== PPR336, Small ribosomal subunit protein mS86 (rPPR1) in Arabidopsis thaliana [Q8LE47] ==

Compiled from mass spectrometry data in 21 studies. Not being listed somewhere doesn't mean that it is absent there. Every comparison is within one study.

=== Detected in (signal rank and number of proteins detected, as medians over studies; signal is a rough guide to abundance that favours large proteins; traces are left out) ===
root; #1400 of 6600 (5 studies, 1100 to 2900)
cultured cells; #1300 of 5100 (2 studies, 1300 to 1400)
cell suspension culture; #1400 of 4800 (1 study)
mature pollen; #1500 of 3700 (1 study)
seedling; #2000 of 4900 (3 studies, 1900 to 3100)
whole plant; #2200 of 4900 (3 studies, 1100 to 5000)
seed; #4000 of 7800 (1 study)

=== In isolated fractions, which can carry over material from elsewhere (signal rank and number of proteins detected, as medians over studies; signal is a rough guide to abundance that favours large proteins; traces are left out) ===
cultured cells, clathrin-coated vesicles; #480 of 3400 (1 study)
cell suspension culture, soluble fraction; #900 of 6000 (1 study)

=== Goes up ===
lon1-1 mutant vs wild type Col-0 [8-day-old dark-grown seedlings of Arabidopsis thaliana]: 2.4-fold (n=3)

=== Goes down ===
Cvi-0 vs Col-0, imbibed seeds, monosomal fraction [seeds of Arabidopsis thaliana accession Cvi-0 vs seeds of Arabidopsis thaliana accession Col-0]: 3.3-fold (n=3)

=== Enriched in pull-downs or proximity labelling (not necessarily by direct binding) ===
mtIF3-HA pull-down vs wild-type control pull-down [anti-HA pull-downs from mitochondria purified from Arabidopsis thaliana]: 5.1-fold (n=2)
GFP-AGO1 pull-down vs Col-0 (no GFP) control pull-down, both after 1 h at 37°C [anti-GFP pull-downs from Arabidopsis thaliana seedlings]: quantified only in GFP-AGO1 bait (n=4)